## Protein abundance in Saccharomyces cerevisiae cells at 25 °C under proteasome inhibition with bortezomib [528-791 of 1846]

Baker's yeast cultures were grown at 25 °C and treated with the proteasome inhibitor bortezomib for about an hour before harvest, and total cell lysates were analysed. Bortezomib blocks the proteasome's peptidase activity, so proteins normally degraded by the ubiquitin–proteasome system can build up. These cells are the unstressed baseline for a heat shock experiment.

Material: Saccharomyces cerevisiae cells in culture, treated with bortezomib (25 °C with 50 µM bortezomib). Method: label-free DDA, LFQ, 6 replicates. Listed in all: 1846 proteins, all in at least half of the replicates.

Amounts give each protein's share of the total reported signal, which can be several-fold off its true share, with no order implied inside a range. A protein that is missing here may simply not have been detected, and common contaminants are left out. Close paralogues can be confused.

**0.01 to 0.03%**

| Gene | Protein id |
| --- | --- |
| AHA1 | Q12449 |
| ALD5 | P40047 |
| APA1 | P16550 |
| APE1 | P14904 |
| APL5 | Q08951 |
| ARA1 | P38115 |
| ARC15 | P40518 |
| ARG7 | Q04728 |
| ARL1 | P38116 |
| ARO10 | Q06408 |
| ARO3 | P14843 |
| ARO9 | P38840 |
| ARP9 | Q05123 |
| ASN1 | P49089 |
| ATP5 | P09457 |
| AYR1 | P40471 |
| BCH1 | Q05029 |
| BCP1 | Q06338 |
| BFR2 | Q06631 |
| CAR1 | P00812 |
| CBF1 | P17106 |
| CBR1 | P38626 |
| CDC10 | P25342 |
| CDC28 | P00546 |
| CDC39 | P25655 |
| CFT1 | Q06632 |
| CHO1 | P08456 |
| CIT1 | P00890 |
| COX4 | P04037 |
| CPA2 | P03965 |
| CPR3 | P25719 |
| CPR5 | P35176 |
| CPR6 | P53691 |
| CPS1 | P27614 |
| CSE1 | P33307 |
| CUB1 | Q08977 |
| CUE3 | P53137 |
| CUE5 | Q08412 |
| DBP6 | P53734 |
| DRS1 | P32892 |
| DRS2 | P39524 |
| EAP1 | P36041 |
| ECM29 | P38737 |
| EFM1 | P38732 |
| EMC1 | P25574 |
| EMI2 | Q04409 |
| EMP47 | P43555 |
| EMW1 | P42842 |
| ERG1 | P32476 |
| ERG9 | P29704 |
| ERV25 | P54837 |
| FKS1/GSC2 | P38631 |
| FUN12 | P39730 |
| GBP2 | P25555 |
| GCD2 | P12754 |
| GCD6 | P32501 |
| GCN20 | P43535 |
| GCY1 | P14065 |
| GET3 | Q12154 |
| GPH1 | P06738 |
| GRE2 | Q12068 |
| GRX2 | P17695 |
| GYP5 | Q12344 |
| HCH1 | P53834 |
| HIS7 | P33734 |
| HMT1 | P38074 |
| HSP150 | P32478 |
| HYR1 | P40581 |
| IKI3 | Q06706 |
| KRI1 | P42846 |
| KTR1 | P27810 |
| LEU9 | Q12166 |
| LHS1 | P36016 |
| LOC1 | P43586 |
| LSM12 | P38828 |
| LYS4 | P49367 |
| MAE1 | P36013 |
| MAK21 | Q12176 |
| MAM33 | P40513 |
| MCK1 | P21965 |
| MCM3 | P24279 |
| MEX67 | Q99257 |
| MIC60 | P36112 |
| MLP1 | Q02455 |
| MRI1 | Q06489 |
| MSS116 | P15424 |
| MYO2 | P19524 |
| NAB3 | P38996 |
| NBA1 | Q08229 |
| NHP2 | P32495 |
| NIC96 | P34077 |
| NIT3 | P49954 |
| NMA111 | P53920 |
| NOG2 | P53742 |
| NOP13 | P53883 |
| NOP2 | P40991 |
| NOP4 | P37838 |
| NOP7 | P53261 |
| NPC2 | Q12408 |
| NUP145 | P49687 |
| NUP159 | P40477 |
| PAA1 | Q12447 |
| PAN1 | P32521 |
| PCM1 | P38628 |
| PDS5 | Q04264 |
| PGM2 | P37012 |
| PHB2 | P50085 |
| PHO13 | P19881 |
| POL5 | P39985 |
| POR2 | P40478 |
| PPX1 | P38698 |
| PRE5 | P40302 |
| PRS1 | P32895 |
| PSE1 | P32337 |
| PUF6 | Q04373 |
| PUS7 | Q08647 |
| PWP1 | P21304 |
| QNS1 | P38795 |
| RBG2 | P53295 |
| RFA1 | P22336 |
| RIP1 | P08067 |
| RIX1 | P38883 |
| RKI1 | Q12189 |
| RPN5 | Q12250 |
| RPN8 | Q08723 |
| RPN9 | Q04062 |
| RRP12 | Q12754 |
| RSP5 | P39940 |
| RTS1 | P38903 |
| RTT106 | P40161 |
| SBP1 | P10080 |
| SCJ1 | P25303 |
| SFA1 | P32771 |
| SFM1 | Q12314 |
| SHS1 | Q07657 |
| SLC1 | P33333 |
| SPA2 | P23201 |
| SPF1 | P39986 |
| SPN1 | Q06505 |
| SPT5 | P27692 |
| SRM1 | P21827 |
| SRP54 | P20424 |
| SRP68 | P38687 |
| SRP72 | P38688 |
| SSE2 | P32590 |
| SUP35 | P05453 |
| SWP1 | Q02795 |
| SYO1 | Q07395 |
| TCB3 | Q03640 |
| THR1 | P17423 |
| TMA108 | P40462 |
| TMA20 | P89886 |
| TMA46 | Q12000 |
| TPM1 | P17536 |
| TRM1 | P15565 |
| TUP1 | P16649 |
| UBP6 | P43593 |
| URA1 | P28272 |
| UTP13 | Q05946 |
| VMA7 | P39111 |
| VPH1 | P32563 |
| VTC2 | P43585 |
| YBL036C | P38197 |
| YBT1 | P32386 |
| YGL039W | P53183 |
| YIP3 | P53633 |
| YKT6 | P36015 |
| YLR257W | Q06146 |
| YME1 | P32795 |
| YML6 | P51998 |
| YMR074C | Q04773 |
| YNL134C | P53912 |
| YNL208W | P40159 |
| YOL057W | Q08225 |
| YPK1 | P12688 |
| YPL225W | Q08971 |
| YPR1 | Q12458 |
| YPT52 | P36018 |
| ZRC1 | P20107 |
| ZWF1 | P11412 |

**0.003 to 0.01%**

| Gene | Protein id |
| --- | --- |
| ABP140 | Q08641 |
| AFG2 | P32794 |
| AIM17 | P23180 |
| ARC1 | P46672 |
| ARI1 | P53111 |
| ASP1 | P38986 |
| BBC1 | P47068 |
| BRE5 | P53741 |
| BRR2 | P32639 |
| CAB2 | P40506 |
| CCC1 | P47818 |
| CCP1 | P00431 |
| CDC31 | P06704 |
| CDC55 | Q00362 |
| CHA1 | P25379 |
| CYC8 | P14922 |
| DDI1 | P40087 |
| DOT5 | P40553 |
| EBP2 | P36049 |
| ELP3 | Q02908 |
| ERO1 | Q03103 |
| FOL2 | P51601 |
| FPR2 | P32472 |
| FSF1 | Q12029 |
| GCV1 | P48015 |
| GEA2 | P39993 |
| GIR2 | Q03768 |
| HEM2 | P05373 |
| HMF1 | P40037 |
| ISW1 | P38144 |
| JIP5 | Q06214 |
| KAP104 | P38217 |
| KRE33 | P53914 |
| LEM3 | P42838 |
| LEU4 | P06208 |
| LRP1 | P38801 |
| LSC2 | P53312 |
| MCM4 | P30665 |
| MDY2 | Q12285 |
| MEF1 | P25039 |
| MET22 | P32179 |
| MLP2 | P40457 |
| MNN11 | P46985 |
| NFS1 | P25374 |
| NMT1 | P14743 |
| NOC3 | Q07896 |
| NOT3 | P06102 |
| NUP192 | P47054 |
| PDR16 | P53860 |
| PDX3 | P38075 |
| PHO86 | P46956 |
| POB3 | Q04636 |
| POL12 | P38121 |
| PRE9 | P23638 |
| RAP1 | P11938 |
| RCK2 | P38623 |
| RFC3 | P38629 |
| RPA135 | P22138 |
| RRP4 | P38792 |
| RSC3 | Q06639 |
| RTT102 | P53330 |
| SCD6 | P45978 |
| SCL1 | P21243 |
| SDA1 | P53313 |
| SEC17 | P32602 |
| SNF4 | P12904 |
| SOD2 | P00447 |
| SOL2 | P37262 |
| STE24 | P47154 |
| STO1 | P34160 |
| SUA7 | P29055 |
| SYP1 | P25623 |
| TAF6 | P53040 |
| TIM50 | Q02776 |
| TPA1 | P40032 |
| TRM82 | Q03774 |
| TY1B-BL/TY1B-MR1/TY1B-NL1 | Q12490 |
| UTP8 | P53276 |
| UTP9 | P38882 |
| VTI1 | Q04338 |
| YGR130C | P53278 |
| YGR210C | P42942 |
| YKR018C | P36114 |
| YOL098C | Q12496 |